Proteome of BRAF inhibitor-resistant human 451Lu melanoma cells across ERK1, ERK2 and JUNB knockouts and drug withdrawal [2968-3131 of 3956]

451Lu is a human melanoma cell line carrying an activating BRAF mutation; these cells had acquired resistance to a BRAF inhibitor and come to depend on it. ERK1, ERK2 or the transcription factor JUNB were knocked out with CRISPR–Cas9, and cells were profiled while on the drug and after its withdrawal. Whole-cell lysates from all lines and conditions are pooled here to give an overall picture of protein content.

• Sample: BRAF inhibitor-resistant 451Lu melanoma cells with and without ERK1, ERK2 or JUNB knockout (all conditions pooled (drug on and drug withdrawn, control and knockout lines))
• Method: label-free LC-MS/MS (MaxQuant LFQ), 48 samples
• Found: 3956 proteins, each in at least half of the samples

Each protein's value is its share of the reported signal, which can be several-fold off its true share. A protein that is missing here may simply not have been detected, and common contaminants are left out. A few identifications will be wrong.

{"Gene name": "SPART", "Accession": "Q8N0X7", "Protein name": "Spartin", "Share (ppm)": 21, "Detected in": "48/48"}
{"Gene name": "FN3KRP", "Accession": "Q9HA64", "Protein name": "Ketosamine-3-kinase", "Share (ppm)": 21, "Detected in": "42/48"}
{"Gene name": "ACTR1B", "Accession": "P42025", "Protein name": "Beta-centractin", "Share (ppm)": 21, "Detected in": "44/48"}
{"Gene name": "EED", "Accession": "O75530", "Protein name": "Polycomb protein EED", "Share (ppm)": 21, "Detected in": "43/48"}
{"Gene name": "DYNLRB1", "Accession": "Q9NP97", "Protein name": "Dynein light chain roadblock-type 1", "Share (ppm)": 21, "Detected in": "33/48"}
{"Gene name": "CYBA", "Accession": "P13498", "Protein name": "Cytochrome b-245 light chain", "Share (ppm)": 21, "Detected in": "48/48"}
{"Gene name": "NOC4L", "Accession": "Q9BVI4", "Protein name": "Nucleolar complex protein 4 homolog", "Share (ppm)": 21, "Detected in": "44/48"}
{"Gene name": "CCNT1", "Accession": "O60563", "Protein name": "Cyclin-T1", "Share (ppm)": 21, "Detected in": "42/48"}
{"Gene name": "EIF2B1", "Accession": "Q14232", "Protein name": "Translation initiation factor eIF2B subunit alpha", "Share (ppm)": 21, "Detected in": "41/48"}
{"Gene name": "FRMD4A", "Accession": "Q9P2Q2", "Protein name": "FERM domain-containing protein 4A", "Share (ppm)": 21, "Detected in": "37/48"}
{"Gene name": "INTS12", "Accession": "Q96CB8", "Protein name": "Integrator complex subunit 12", "Share (ppm)": 21, "Detected in": "48/48"}
{"Gene name": "TPP1", "Accession": "O14773", "Protein name": "Tripeptidyl-peptidase 1", "Share (ppm)": 21, "Detected in": "27/48"}
{"Gene name": "DNAJC1", "Accession": "Q96KC8", "Protein name": "DnaJ homolog subfamily C member 1", "Share (ppm)": 21, "Detected in": "48/48"}
{"Gene name": "BAG3", "Accession": "O95817", "Protein name": "BAG family molecular chaperone regulator 3", "Share (ppm)": 21, "Detected in": "43/48"}
{"Gene name": "POLA1", "Accession": "P09884", "Protein name": "DNA polymerase alpha catalytic subunit", "Share (ppm)": 21, "Detected in": "45/48"}
{"Gene name": "RCOR1", "Accession": "Q9UKL0", "Protein name": "REST corepressor 1", "Share (ppm)": 21, "Detected in": "47/48"}
{"Gene name": "NHEJ1", "Accession": "Q9H9Q4", "Protein name": "Non-homologous end-joining factor 1", "Share (ppm)": 21, "Detected in": "45/48"}
{"Gene name": "TCAF1", "Accession": "Q9Y4C2", "Protein name": "TRPM8 channel-associated factor 1", "Share (ppm)": 21, "Detected in": "47/48"}
{"Gene name": "TRUB1", "Accession": "Q8WWH5", "Protein name": "Pseudouridylate synthase TRUB1", "Share (ppm)": 21, "Detected in": "46/48"}
{"Gene name": "ANKRD18B/ANKRD18A", "Accession": "A2A2Z9", "Protein name": "Ankyrin repeat domain-containing protein 18B", "Share (ppm)": 21, "Detected in": "41/48"}
{"Gene name": "CCNK", "Accession": "O75909", "Protein name": "Cyclin-K", "Share (ppm)": 21, "Detected in": "47/48"}
{"Gene name": "ALKBH5", "Accession": "Q6P6C2", "Protein name": "RNA demethylase ALKBH5", "Share (ppm)": 21, "Detected in": "45/48"}
{"Gene name": "AMFR", "Accession": "Q9UKV5", "Protein name": "E3 ubiquitin-protein ligase AMFR", "Share (ppm)": 21, "Detected in": "39/48"}
{"Gene name": "LACTB", "Accession": "P83111", "Protein name": "Serine beta-lactamase-like protein LACTB, mitochondrial", "Share (ppm)": 21, "Detected in": "39/48"}
{"Gene name": "MKLN1", "Accession": "Q9UL63", "Protein name": "Muskelin", "Share (ppm)": 21, "Detected in": "44/48"}
{"Gene name": "USE1", "Accession": "Q9NZ43", "Protein name": "Vesicle transport protein USE1", "Share (ppm)": 21, "Detected in": "41/48"}
{"Gene name": "LDLR", "Accession": "P01130", "Protein name": "Low-density lipoprotein receptor", "Share (ppm)": 21, "Detected in": "39/48"}
{"Gene name": "CWC27", "Accession": "Q6UX04", "Protein name": "Spliceosome-associated protein CWC27 homolog", "Share (ppm)": 21, "Detected in": "40/48"}
{"Gene name": "UBE4B", "Accession": "O95155", "Protein name": "Ubiquitin conjugation factor E4 B", "Share (ppm)": 21, "Detected in": "44/48"}
{"Gene name": "TELO2", "Accession": "Q9Y4R8", "Protein name": "Telomere length regulation protein TEL2 homolog", "Share (ppm)": 21, "Detected in": "47/48"}
{"Gene name": "ARL6IP1", "Accession": "Q15041", "Protein name": "ADP-ribosylation factor-like protein 6-interacting protein 1", "Share (ppm)": 21, "Detected in": "28/48"}
{"Gene name": "UQCC1", "Accession": "Q9NVA1", "Protein name": "Ubiquinol-cytochrome c reductase complex assembly factor 1", "Share (ppm)": 21, "Detected in": "48/48"}
{"Gene name": "SNX33", "Accession": "Q8WV41", "Protein name": "Sorting nexin-33", "Share (ppm)": 21, "Detected in": "32/48"}
{"Gene name": "UBE2C", "Accession": "O00762", "Protein name": "Ubiquitin-conjugating enzyme E2 C", "Share (ppm)": 21, "Detected in": "31/48"}
{"Gene name": "SORT1", "Accession": "Q99523", "Protein name": "Sortilin", "Share (ppm)": 21, "Detected in": "48/48"}
{"Gene name": "ANKRD54", "Accession": "Q6NXT1", "Protein name": "Ankyrin repeat domain-containing protein 54", "Share (ppm)": 21, "Detected in": "48/48"}
{"Gene name": "PRCC", "Accession": "Q92733", "Protein name": "Proline-rich protein PRCC", "Share (ppm)": 21, "Detected in": "46/48"}
{"Gene name": "NCBP3", "Accession": "Q53F19", "Protein name": "Nuclear cap-binding protein subunit 3", "Share (ppm)": 21, "Detected in": "43/48"}
{"Gene name": "NDUFB4", "Accession": "O95168", "Protein name": "NADH dehydrogenase [ubiquinone] 1 beta subcomplex subunit 4", "Share (ppm)": 20, "Detected in": "32/48"}
{"Gene name": "CORO7", "Accession": "P57737", "Protein name": "Coronin-7", "Share (ppm)": 20, "Detected in": "41/48"}
{"Gene name": "SCAF11", "Accession": "Q99590", "Protein name": "Protein SCAF11", "Share (ppm)": 20, "Detected in": "44/48"}
{"Gene name": "TSG101", "Accession": "Q99816", "Protein name": "Tumor susceptibility gene 101 protein", "Share (ppm)": 20, "Detected in": "43/48"}
{"Gene name": "MRPL17", "Accession": "Q9NRX2", "Protein name": "Large ribosomal subunit protein bL17m", "Share (ppm)": 20, "Detected in": "37/48"}
{"Gene name": "SNIP1", "Accession": "Q8TAD8", "Protein name": "Smad nuclear-interacting protein 1", "Share (ppm)": 20, "Detected in": "38/48"}
{"Gene name": "MAP7D1", "Accession": "Q3KQU3", "Protein name": "MAP7 domain-containing protein 1", "Share (ppm)": 20, "Detected in": "43/48"}
{"Gene name": "TMX4", "Accession": "Q9H1E5", "Protein name": "Thioredoxin-related transmembrane protein 4", "Share (ppm)": 20, "Detected in": "47/48"}
{"Gene name": "CASP3", "Accession": "P42574", "Protein name": "Caspase-3", "Share (ppm)": 20, "Detected in": "41/48"}
{"Gene name": "RBM6", "Accession": "P78332", "Protein name": "RNA-binding protein 6", "Share (ppm)": 20, "Detected in": "40/48"}
{"Gene name": "AGL", "Accession": "P35573", "Protein name": "Glycogen debranching enzyme", "Share (ppm)": 20, "Detected in": "48/48"}
{"Gene name": "LAMTOR2", "Accession": "Q9Y2Q5", "Protein name": "Ragulator complex protein LAMTOR2", "Share (ppm)": 20, "Detected in": "41/48"}
{"Gene name": "UAP1", "Accession": "Q16222", "Protein name": "UDP-N-acetylhexosamine pyrophosphorylase", "Share (ppm)": 20, "Detected in": "41/48"}
{"Gene name": "RMDN1", "Accession": "Q96DB5", "Protein name": "Regulator of microtubule dynamics protein 1", "Share (ppm)": 20, "Detected in": "47/48"}
{"Gene name": "TRIM4", "Accession": "Q9C037", "Protein name": "E3 ubiquitin-protein ligase TRIM4", "Share (ppm)": 20, "Detected in": "45/48"}
{"Gene name": "VPS35L", "Accession": "Q7Z3J2", "Protein name": "VPS35 endosomal protein-sorting factor-like", "Share (ppm)": 20, "Detected in": "44/48"}
{"Gene name": "SMARCAL1", "Accession": "Q9NZC9", "Protein name": "SWI/SNF-related matrix-associated actin-dependent regulator of chromatin subfamily A-like protein 1", "Share (ppm)": 20, "Detected in": "46/48"}
{"Gene name": "MRPL10", "Accession": "Q7Z7H8", "Protein name": "Large ribosomal subunit protein uL10m", "Share (ppm)": 20, "Detected in": "42/48"}
{"Gene name": "LRCH3", "Accession": "Q96II8", "Protein name": "DISP complex protein LRCH3", "Share (ppm)": 20, "Detected in": "48/48"}
{"Gene name": "ITGB5", "Accession": "P18084", "Protein name": "Integrin beta-5", "Share (ppm)": 20, "Detected in": "47/48"}
{"Gene name": "TAF6", "Accession": "P49848", "Protein name": "Transcription initiation factor TFIID subunit 6", "Share (ppm)": 20, "Detected in": "42/48"}
{"Gene name": "MTCH1", "Accession": "Q9NZJ7", "Protein name": "Mitochondrial carrier homolog 1", "Share (ppm)": 20, "Detected in": "34/48"}
{"Gene name": "MRI1", "Accession": "Q9BV20", "Protein name": "Methylthioribose-1-phosphate isomerase", "Share (ppm)": 20, "Detected in": "48/48"}
{"Gene name": "TRIM24", "Accession": "O15164", "Protein name": "Transcription intermediary factor 1-alpha", "Share (ppm)": 20, "Detected in": "40/48"}
{"Gene name": "DLGAP4", "Accession": "Q9Y2H0", "Protein name": "Disks large-associated protein 4", "Share (ppm)": 20, "Detected in": "43/48"}
{"Gene name": "MCM3AP", "Accession": "O60318", "Protein name": "Germinal-center associated nuclear protein", "Share (ppm)": 20, "Detected in": "42/48"}
{"Gene name": "SLC38A2", "Accession": "Q96QD8", "Protein name": "Sodium-coupled neutral amino acid symporter 2", "Share (ppm)": 20, "Detected in": "32/48"}
{"Gene name": "ARFGAP3", "Accession": "Q9NP61", "Protein name": "ADP-ribosylation factor GTPase-activating protein 3", "Share (ppm)": 20, "Detected in": "48/48"}
{"Gene name": "ARL3", "Accession": "P36405", "Protein name": "ADP-ribosylation factor-like protein 3", "Share (ppm)": 20, "Detected in": "47/48"}
{"Gene name": "NELFCD", "Accession": "Q8IXH7", "Protein name": "Negative elongation factor C/D", "Share (ppm)": 20, "Detected in": "47/48"}
{"Gene name": "WDR4", "Accession": "P57081", "Protein name": "tRNA (guanine-N(7)-)-methyltransferase non-catalytic subunit WDR4", "Share (ppm)": 20, "Detected in": "44/48"}
{"Gene name": "ASMTL", "Accession": "O95671", "Protein name": "Probable bifunctional dTTP/UTP pyrophosphatase/methyltransferase protein", "Share (ppm)": 20, "Detected in": "44/48"}
{"Gene name": "PLXNA1", "Accession": "Q9UIW2", "Protein name": "Plexin-A1", "Share (ppm)": 20, "Detected in": "47/48"}
{"Gene name": "TP53BP2", "Accession": "Q13625", "Protein name": "Apoptosis-stimulating of p53 protein 2", "Share (ppm)": 20, "Detected in": "47/48"}
{"Gene name": "MLF2", "Accession": "Q15773", "Protein name": "Myeloid leukemia factor 2", "Share (ppm)": 20, "Detected in": "44/48"}
{"Gene name": "RIPK1", "Accession": "Q13546", "Protein name": "Receptor-interacting serine/threonine-protein kinase 1", "Share (ppm)": 20, "Detected in": "45/48"}
{"Gene name": "STK39", "Accession": "Q9UEW8", "Protein name": "STE20/SPS1-related proline-alanine-rich protein kinase", "Share (ppm)": 20, "Detected in": "38/48"}
{"Gene name": "ARHGAP12", "Accession": "Q8IWW6", "Protein name": "Rho GTPase-activating protein 12", "Share (ppm)": 20, "Detected in": "38/48"}
{"Gene name": "DHRS7B", "Accession": "Q6IAN0", "Protein name": "Dehydrogenase/reductase SDR family member 7B", "Share (ppm)": 20, "Detected in": "47/48"}
{"Gene name": "NADK2", "Accession": "Q4G0N4", "Protein name": "NAD kinase 2, mitochondrial", "Share (ppm)": 20, "Detected in": "46/48"}
{"Gene name": "NUSAP1", "Accession": "Q9BXS6", "Protein name": "Nucleolar and spindle-associated protein 1", "Share (ppm)": 20, "Detected in": "45/48"}
{"Gene name": "RBMS1", "Accession": "P29558", "Protein name": "RNA-binding motif, single-stranded-interacting protein 1", "Share (ppm)": 20, "Detected in": "47/48"}
{"Gene name": "NCBP2", "Accession": "P52298", "Protein name": "Nuclear cap-binding protein subunit 2", "Share (ppm)": 20, "Detected in": "46/48"}
{"Gene name": "CAV1", "Accession": "Q03135", "Protein name": "Caveolin-1", "Share (ppm)": 19, "Detected in": "40/48"}
{"Gene name": "TMTC3", "Accession": "Q6ZXV5", "Protein name": "Protein O-mannosyl-transferase TMTC3", "Share (ppm)": 19, "Detected in": "38/48"}
{"Gene name": "PI4KA", "Accession": "P42356", "Protein name": "Phosphatidylinositol 4-kinase alpha", "Share (ppm)": 19, "Detected in": "48/48"}
{"Gene name": "NOMO1", "Accession": "Q15155", "Protein name": "BOS complex subunit NOMO1", "Share (ppm)": 19, "Detected in": "47/48"}
{"Gene name": "NFKB2", "Accession": "Q00653", "Protein name": "Nuclear factor NF-kappa-B p100 subunit", "Share (ppm)": 19, "Detected in": "48/48"}
{"Gene name": "PRKG2", "Accession": "Q13237", "Protein name": "cGMP-dependent protein kinase 2", "Share (ppm)": 19, "Detected in": "43/48"}
{"Gene name": "CLIP2", "Accession": "Q9UDT6", "Protein name": "CAP-Gly domain-containing linker protein 2", "Share (ppm)": 19, "Detected in": "45/48"}
{"Gene name": "CDC45", "Accession": "O75419", "Protein name": "Cell division control protein 45 homolog", "Share (ppm)": 19, "Detected in": "37/48"}
{"Gene name": "ANO6", "Accession": "Q4KMQ2", "Protein name": "Anoctamin-6", "Share (ppm)": 19, "Detected in": "47/48"}
{"Gene name": "UBR7", "Accession": "Q8N806", "Protein name": "Putative E3 ubiquitin-protein ligase UBR7", "Share (ppm)": 19, "Detected in": "34/48"}
{"Gene name": "CD2AP", "Accession": "Q9Y5K6", "Protein name": "CD2-associated protein", "Share (ppm)": 19, "Detected in": "47/48"}
{"Gene name": "COG4", "Accession": "Q9H9E3", "Protein name": "Conserved oligomeric Golgi complex subunit 4", "Share (ppm)": 19, "Detected in": "37/48"}
{"Gene name": "VTI1B", "Accession": "Q9UEU0", "Protein name": "Vesicle transport through interaction with t-SNAREs homolog 1B", "Share (ppm)": 19, "Detected in": "46/48"}
{"Gene name": "ARL6IP4", "Accession": "Q66PJ3", "Protein name": "ADP-ribosylation factor-like protein 6-interacting protein 4", "Share (ppm)": 19, "Detected in": "40/48"}
{"Gene name": "PTBP3", "Accession": "O95758", "Protein name": "Polypyrimidine tract-binding protein 3", "Share (ppm)": 19, "Detected in": "47/48"}
{"Gene name": "SLC19A2", "Accession": "O60779", "Protein name": "Thiamine transporter 1", "Share (ppm)": 19, "Detected in": "38/48"}
{"Gene name": "NXN", "Accession": "Q6DKJ4", "Protein name": "Nucleoredoxin", "Share (ppm)": 19, "Detected in": "42/48"}
{"Gene name": "PSMD5", "Accession": "Q16401", "Protein name": "26S proteasome non-ATPase regulatory subunit 5", "Share (ppm)": 19, "Detected in": "43/48"}
{"Gene name": "PELO", "Accession": "Q9BRX2", "Protein name": "Protein pelota homolog", "Share (ppm)": 19, "Detected in": "36/48"}
{"Gene name": "INTS4", "Accession": "Q96HW7", "Protein name": "Integrator complex subunit 4", "Share (ppm)": 19, "Detected in": "43/48"}
{"Gene name": "RBM5", "Accession": "P52756", "Protein name": "RNA-binding protein 5", "Share (ppm)": 19, "Detected in": "45/48"}
{"Gene name": "NOTCH2", "Accession": "Q04721", "Protein name": "Neurogenic locus notch homolog protein 2", "Share (ppm)": 19, "Detected in": "42/48"}
{"Gene name": "ECSIT", "Accession": "Q9BQ95", "Protein name": "Evolutionarily conserved signaling intermediate in Toll pathway, mitochondrial", "Share (ppm)": 19, "Detected in": "46/48"}
{"Gene name": "DBR1", "Accession": "Q9UK59", "Protein name": "Lariat debranching enzyme", "Share (ppm)": 19, "Detected in": "41/48"}
{"Gene name": "NHSL1", "Accession": "Q5SYE7", "Protein name": "NHS-like protein 1", "Share (ppm)": 19, "Detected in": "36/48"}
{"Gene name": "GLRX5", "Accession": "Q86SX6", "Protein name": "Glutaredoxin-related protein 5, mitochondrial", "Share (ppm)": 19, "Detected in": "33/48"}
{"Gene name": "TRMT61B", "Accession": "Q9BVS5", "Protein name": "tRNA (adenine(58)-N(1))-methyltransferase, mitochondrial", "Share (ppm)": 19, "Detected in": "41/48"}
{"Gene name": "AURKA", "Accession": "O14965", "Protein name": "Aurora kinase A", "Share (ppm)": 19, "Detected in": "40/48"}
{"Gene name": "TMED1", "Accession": "Q13445", "Protein name": "Transmembrane emp24 domain-containing protein 1", "Share (ppm)": 19, "Detected in": "37/48"}
{"Gene name": "NUTF2", "Accession": "P61970", "Protein name": "Nuclear transport factor 2", "Share (ppm)": 19, "Detected in": "42/48"}
{"Gene name": "SLC25A32", "Accession": "Q9H2D1", "Protein name": "Solute carrier family 25 member 32", "Share (ppm)": 19, "Detected in": "31/48"}
{"Gene name": "COMMD3", "Accession": "Q9UBI1", "Protein name": "COMM domain-containing protein 3", "Share (ppm)": 19, "Detected in": "47/48"}
{"Gene name": "MAGT1", "Accession": "Q9H0U3", "Protein name": "Dolichyl-diphosphooligosaccharide--protein glycosyltransferase subunit MAGT1", "Share (ppm)": 19, "Detected in": "39/48"}
{"Gene name": "RPS6KA5", "Accession": "O75582", "Protein name": "Ribosomal protein S6 kinase alpha-5", "Share (ppm)": 19, "Detected in": "41/48"}
{"Gene name": "RAB9A", "Accession": "P51151", "Protein name": "Ras-related protein Rab-9A", "Share (ppm)": 19, "Detected in": "44/48"}
{"Gene name": "RMND1", "Accession": "Q9NWS8", "Protein name": "Required for meiotic nuclear division protein 1 homolog", "Share (ppm)": 19, "Detected in": "42/48"}
{"Gene name": "POP4", "Accession": "O95707", "Protein name": "Ribonuclease P protein subunit p29", "Share (ppm)": 19, "Detected in": "47/48"}
{"Gene name": "ACTR10", "Accession": "Q9NZ32", "Protein name": "Actin-related protein 10", "Share (ppm)": 19, "Detected in": "43/48"}
{"Gene name": "MRPL41", "Accession": "Q8IXM3", "Protein name": "Large ribosomal subunit protein mL41", "Share (ppm)": 19, "Detected in": "37/48"}
{"Gene name": "SKIC3", "Accession": "Q6PGP7", "Protein name": "Superkiller complex protein 3", "Share (ppm)": 19, "Detected in": "47/48"}
{"Gene name": "ATP6AP2", "Accession": "O75787", "Protein name": "Renin receptor", "Share (ppm)": 19, "Detected in": "47/48"}
{"Gene name": "MRPS15", "Accession": "P82914", "Protein name": "Small ribosomal subunit protein uS15m", "Share (ppm)": 19, "Detected in": "40/48"}
{"Gene name": "FRG1", "Accession": "Q14331", "Protein name": "Protein FRG1", "Share (ppm)": 19, "Detected in": "32/48"}
{"Gene name": "CZIB", "Accession": "Q9NWV4", "Protein name": "CXXC motif containing zinc binding protein", "Share (ppm)": 19, "Detected in": "36/48"}
{"Gene name": "STX5", "Accession": "Q13190", "Protein name": "Syntaxin-5", "Share (ppm)": 19, "Detected in": "48/48"}
{"Gene name": "PRKCD", "Accession": "Q05655", "Protein name": "Protein kinase C delta type", "Share (ppm)": 19, "Detected in": "47/48"}
{"Gene name": "CAMK4", "Accession": "Q16566", "Protein name": "Calcium/calmodulin-dependent protein kinase type IV", "Share (ppm)": 19, "Detected in": "41/48"}
{"Gene name": "KLC2", "Accession": "Q9H0B6", "Protein name": "Kinesin light chain 2", "Share (ppm)": 19, "Detected in": "47/48"}
{"Gene name": "BACC1", "Accession": "Q8IXM2", "Protein name": "BPTF-associated chromatin complex component 1", "Share (ppm)": 19, "Detected in": "40/48"}
{"Gene name": "GPX4", "Accession": "P36969", "Protein name": "Phospholipid hydroperoxide glutathione peroxidase GPX4", "Share (ppm)": 18, "Detected in": "41/48"}
{"Gene name": "HLA-C", "Accession": "P10321", "Protein name": "HLA class I histocompatibility antigen, C alpha chain", "Share (ppm)": 18, "Detected in": "44/48"}
{"Gene name": "GPAT3", "Accession": "Q53EU6", "Protein name": "Glycerol-3-phosphate acyltransferase 3", "Share (ppm)": 18, "Detected in": "31/48"}
{"Gene name": "MYO18A", "Accession": "Q92614", "Protein name": "Unconventional myosin-XVIIIa", "Share (ppm)": 18, "Detected in": "39/48"}
{"Gene name": "MIPEP", "Accession": "Q99797", "Protein name": "Mitochondrial intermediate peptidase", "Share (ppm)": 18, "Detected in": "47/48"}
{"Gene name": "GPR143", "Accession": "P51810", "Protein name": "G-protein coupled receptor 143", "Share (ppm)": 18, "Detected in": "37/48"}
{"Gene name": "MED1", "Accession": "Q15648", "Protein name": "Mediator of RNA polymerase II transcription subunit 1", "Share (ppm)": 18, "Detected in": "45/48"}
{"Gene name": "TGS1", "Accession": "Q96RS0", "Protein name": "Trimethylguanosine synthase", "Share (ppm)": 18, "Detected in": "44/48"}
{"Gene name": "MPZL1", "Accession": "O95297", "Protein name": "Myelin protein zero-like protein 1", "Share (ppm)": 18, "Detected in": "45/48"}
{"Gene name": "MAPRE2", "Accession": "Q15555", "Protein name": "Microtubule-associated protein RP/EB family member 2", "Share (ppm)": 18, "Detected in": "46/48"}
{"Gene name": "TXNL4A", "Accession": "P83876", "Protein name": "Thioredoxin-like protein 4A", "Share (ppm)": 18, "Detected in": "35/48"}
{"Gene name": "USP34", "Accession": "Q70CQ2", "Protein name": "Ubiquitin carboxyl-terminal hydrolase 34", "Share (ppm)": 18, "Detected in": "37/48"}
{"Gene name": "TMCO1", "Accession": "Q9UM00", "Protein name": "Calcium load-activated calcium channel", "Share (ppm)": 18, "Detected in": "37/48"}
{"Gene name": "SAAL1", "Accession": "Q96ER3", "Protein name": "Protein SAAL1", "Share (ppm)": 18, "Detected in": "46/48"}
{"Gene name": "LAMP1", "Accession": "P11279", "Protein name": "Lysosome-associated membrane glycoprotein 1", "Share (ppm)": 18, "Detected in": "36/48"}
{"Gene name": "LARP4", "Accession": "Q71RC2", "Protein name": "La-related protein 4", "Share (ppm)": 18, "Detected in": "48/48"}
{"Gene name": "AP2S1", "Accession": "P53680", "Protein name": "AP-2 complex subunit sigma", "Share (ppm)": 18, "Detected in": "39/48"}
{"Gene name": "CNPY4", "Accession": "Q8N129", "Protein name": "Protein canopy homolog 4", "Share (ppm)": 18, "Detected in": "45/48"}
{"Gene name": "USP13", "Accession": "Q92995", "Protein name": "Ubiquitin carboxyl-terminal hydrolase 13", "Share (ppm)": 18, "Detected in": "41/48"}
{"Gene name": "ATP6V1G1", "Accession": "O75348", "Protein name": "V-type proton ATPase subunit G 1", "Share (ppm)": 18, "Detected in": "24/48"}
{"Gene name": "MCRIP1", "Accession": "C9JLW8", "Protein name": "Mapk-regulated corepressor-interacting protein 1", "Share (ppm)": 18, "Detected in": "25/48"}
{"Gene name": "CRYBG1", "Accession": "Q9Y4K1", "Protein name": "Beta/gamma crystallin domain-containing protein 1", "Share (ppm)": 18, "Detected in": "36/48"}
{"Gene name": "MLH1", "Accession": "P40692", "Protein name": "DNA mismatch repair protein Mlh1", "Share (ppm)": 18, "Detected in": "45/48"}
{"Gene name": "MPDZ", "Accession": "O75970", "Protein name": "Multiple PDZ domain protein", "Share (ppm)": 18, "Detected in": "44/48"}
{"Gene name": "CDC16", "Accession": "Q13042", "Protein name": "Cell division cycle protein 16 homolog", "Share (ppm)": 18, "Detected in": "44/48"}
{"Gene name": "RPAP3", "Accession": "Q9H6T3", "Protein name": "RNA polymerase II-associated protein 3", "Share (ppm)": 18, "Detected in": "45/48"}
{"Gene name": "SMARCAD1", "Accession": "Q9H4L7", "Protein name": "SWI/SNF-related matrix-associated actin-dependent regulator of chromatin subfamily A containing DEAD/H box 1", "Share (ppm)": 18, "Detected in": "41/48"}
{"Gene name": "CYTH3", "Accession": "O43739", "Protein name": "Cytohesin-3", "Share (ppm)": 18, "Detected in": "44/48"}
{"Gene name": "BIRC6", "Accession": "Q9NR09", "Protein name": "Dual E2 ubiquitin-conjugating enzyme/E3 ubiquitin-protein ligase BIRC6", "Share (ppm)": 18, "Detected in": "47/48"}
{"Gene name": "GFUS", "Accession": "Q13630", "Protein name": "GDP-L-fucose synthase", "Share (ppm)": 18, "Detected in": "26/48"}
{"Gene name": "YY1", "Accession": "P25490", "Protein name": "Transcriptional repressor protein YY1", "Share (ppm)": 18, "Detected in": "42/48"}
{"Gene name": "STK4", "Accession": "Q13043", "Protein name": "Serine/threonine-protein kinase 4", "Share (ppm)": 18, "Detected in": "36/48"}
{"Gene name": "NEDD4", "Accession": "P46934", "Protein name": "E3 ubiquitin-protein ligase NEDD4", "Share (ppm)": 18, "Detected in": "48/48"}
{"Gene name": "ALG8", "Accession": "Q9BVK2", "Protein name": "Dolichyl pyrophosphate Glc1Man9GlcNAc2 alpha-1,3-glucosyltransferase", "Share (ppm)": 18, "Detected in": "25/48"}